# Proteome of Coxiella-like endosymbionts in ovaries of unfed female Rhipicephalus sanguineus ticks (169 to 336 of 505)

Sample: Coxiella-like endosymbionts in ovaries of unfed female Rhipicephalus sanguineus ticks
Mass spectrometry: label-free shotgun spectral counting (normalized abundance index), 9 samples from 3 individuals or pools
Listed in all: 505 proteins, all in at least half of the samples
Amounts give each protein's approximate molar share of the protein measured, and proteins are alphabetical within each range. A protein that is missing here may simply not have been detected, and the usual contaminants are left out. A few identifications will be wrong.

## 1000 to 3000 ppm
symbol	description
arcB	Ornithine cyclodeaminase
aroA	3-phosphoshikimate 1-carboxyvinyltransferase
aspC	Aspartate aminotransferase
atpC	ATP synthase F1, epsilon subunit
atpG	ATP synthase F1, gamma subunit
atpH	ATP synthase F1, delta subunit
bioA	Adenosylmethionine-8-amino-7-oxononanoate aminotransferase
carB	Carbamoyl-phosphate synthase large chain
cca	CCA-adding enzyme
CleRT_01650	ABC transporter ATP-binding protein
CleRT_01660	Alpha/beta hydrolase
CleRT_04320	tRNA-specific adenosine deaminase
CleRT_05050	LPS ABC transporter ATP-binding protein
CleRT_05120	ABC transporter maintaining OM lipid asymmetry, anchored periplasmic binding protein MlaD
CleRT_05320	Branched-chain amino acid aminotransferase
CleRT_07490	putative membrane associated protein
CleRT_07500	Tetratricopeptide repeat family protein
CleRT_08140	NAD-specific glutamate dehydrogenase
CleRT_08520	ABC transporter ATP-binding protein
CleRT_08880	ATP/GTP hydrolase
CleRT_08890	Putative carbohydrate kinase
CleRT_09470	Nicotinate phosphoribosyltransferase
CleRT_10500	putative membrane spanning protein
CleRT_10880	Beta-lactamase family protein
CleRT_11470	putative membrane associated protein
CleRT_11620	OmpA-like transmembrane domain protein
CleRT_11710	Acyl-CoA hydrolase
CleRT_12150	Dihydrolipoamide acetyltransferase component of pyruvate dehydrogenase complex
CleRT_12540	Farnesyl pyrophosphate synthetase
CleRT_12970	Putative endoribonuclease L-PSP
CleRT_14160	Uncharacterized protein
CleRT_14480	Peptidase, M20/M25/M40 family
CleRT_14770	Uncharacterized protein
CleRT_14780	5-formyltetrahydrofolate cyclo-ligase
CleRT_15790	Uncharacterized protein
clpP	ATP-dependent Clp protease proteolytic subunit
clpX	ATP-dependent Clp protease ATP-binding subunit ClpX
cmk	Cytidylate kinase
coaBC	Phosphopantothenoylcysteine decarboxylase/phosphopantothenate--cysteine ligase
cyoD	Cytochrome O ubiquinol oxidase subunit IV
dapB	Dihydrodipicolinate reductase
dedD	Cell division related protein
dksA	DnaK suppressor protein
dnaJ	Chaperone protein DnaJ
dnaN	DNA polymerase III subunit beta
dut	Deoxyuridine 5'-triphosphate nucleotidohydrolase
erpA	Iron--sulfur cluster insertion protein ErpA
fabH	3-oxoacyl-
fabZ	3-hydroxyacyl-
ffh	Signal recognition particle protein
fis	DNA-binding protein Fis
folE	GTP cyclohydrolase 1
frr	Ribosome-recycling factor
ftsZ	Cell division protein FtsZ
fumC	Fumarate hydratase class II
fur	Ferric uptake regulation protein
gatA	Glutamyl-tRNA(Gln) amidotransferase subunit A
gcvPA	putative glycine dehydrogenase
gltA	Citrate synthase
gltX	Glutamate--tRNA ligase
gltX2	Glutamate--tRNA ligase 2
gpsA	Glycerol-3-phosphate dehydrogenase
guaB	Inosine-5'-monophosphate dehydrogenase
gvcT	Aminomethyltransferase
gyrA	DNA gyrase subunit A
hmgA	3-hydroxy-3-methylglutaryl-coenzyme A reductase
htpX	Endopeptidase
infA	Translation initiation factor IF-1
infC	Translation initiation factor IF-3
kbl	2-amino-3-ketobutyrate coenzyme A ligase
kdsB	3-deoxy-manno-octulosonate cytidylyltransferase
lepA	Elongation factor 4
leuS	Leucine--tRNA ligase
ligA	DNA ligase
lolA	Outer-membrane lipoprotein carrier protein
lolC	Lipoprotein releasing system transmembrane protein
lolD	Lipoprotein releasing system ATP-binding protein
lpxD	UDP-3-O-acylglucosamine N-acyltransferase
lysC	Aspartokinase
lysS	Lysine--tRNA ligase
map	Methionine aminopeptidase
metK	S-adenosylmethionine synthase
ndk	Nucleoside diphosphate kinase
nuoC	NADH-quinone oxidoreductase subunit C
nuoD	NADH-quinone oxidoreductase subunit D
nuoF	NADH-quinone oxidoreductase subunit F
nuoG	NADH-quinone oxidoreductase subunit G
pdxH	Pyridoxine/pyridoxamine 5'-phosphate oxidase
pepN	Aminopeptidase N
pgk	Phosphoglycerate kinase
pheT	Phenylalanine--tRNA ligase beta subunit
phoB	Phosphate regulon transcriptional regulatory protein
phoR	Phosphate regulon sensor protein
prlC	Oligopeptidase A
pth	Peptidyl-tRNA hydrolase
purA	Adenylosuccinate synthetase
purB	Adenylosuccinate lyase
pyk	Pyruvate kinase
pyrH	Uridylate kinase
rfaF	ADP-heptose--LPS heptosyltransferase II
rnhA	Ribonuclease H
rplO	50S ribosomal protein L15
rpmD	50S ribosomal protein L30
rpsQ	30S ribosomal protein S17
sdhB	Succinate dehydrogenase iron-sulfur protein
secA	Protein translocase subunit SecA
secB	Protein-export protein SecB
serC	Phosphoserine aminotransferase
serS	Serine--tRNA ligase
sspB	Stringent starvation protein B
sufC	FeS assembly ATPase SufC
thrS	Threonine--tRNA ligase
tmk	Thymidylate kinase
trmD	tRNA (guanine-N(1)-)-methyltransferase
trpS	Tryptophanyl-tRNA synthetase
trxB	Thioredoxin reductase
vacB	Ribonuclease R
xapA	Purine nucleoside phosphorylase

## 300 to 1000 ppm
symbol	description
adk	Adenylate kinase
apaH	Bis(5'-nucleosyl)-tetraphosphatase, symmetrical
aroB	3-dehydroquinate synthase
bioC	Malonyl-CoA O-methyltransferase BioC
carA	Carbamoyl-phosphate synthase small chain
CleRT_03090	putative cytosolic protein
CleRT_05130	ABC transporter maintaining OM lipid asymmetry, periplasmic binding protein MlaC
CleRT_08170	RmuC family protein
CleRT_08490	Putative 3-methyladenine DNA glycosylase
CleRT_10650	UDP-N-acetyl-D-galactosamine 6-dehydrogenase
CleRT_10900	Acriflavin resistance periplasmic protein
CleRT_12310	Aminomethyltransferase family protein
CleRT_13290	Short-chain alcohol dehydrogenase
CleRT_14810	Rhodanese-related sulfurtransferase
cyoB	Cytochrome O ubiquinol oxidase subunit I
cysS	Cysteine--tRNA ligase
dnaZX	DNA polymerase III subunit gamma/tau
efp	Elongation factor P
era	
folB	Dihydroneopterin aldolase
folP	Dihydropteroate synthase
gmhA	Phosphoheptose isomerase
gph	Phosphoglycolate phosphatase
guaA	GMP synthase
hslV	ATP-dependent protease subunit HslV
ihfB	Integration host factor subunit beta
metG	Methionine--tRNA ligase
nadE	Glutamine-dependent NAD(+) synthetase
nrdB	Ribonucleoside-diphosphate reductase subunit beta
nuoI	NADH-quinone oxidoreductase subunit I
obg	
pdxB	Erythronate-4-phosphate dehydrogenase
polA	DNA polymerase I
ppnK	putative inorganic polyphosphate/ATP-NAD kinase
proC	Pyrroline-5-carboxylate reductase
pyrE	Orotate phosphoribosyltransferase
rbfA	Ribosome-binding factor A
rfbA	Mannose-6-phosphate isomerase
ribD	Diaminohydroxyphosphoribosylaminopyrimidine deaminase
ribE	Riboflavin synthase, alpha subunit
rpiA	Ribose-5-phosphate isomerase A
rpoD	RNA polymerase sigma factor
sda	L-serine dehydratase
tldD	Protease TldD
ung	Uracil-DNA glycosylase
uppS	Ditrans,polycis-undecaprenyl-diphosphate synthase ((2E,6E)-farnesyl-diphosphate specific)
uvrB	UvrABC system protein B
valS	Valine--tRNA ligase
xth	Exodeoxyribonuclease III
yidC	Membrane protein insertase YidC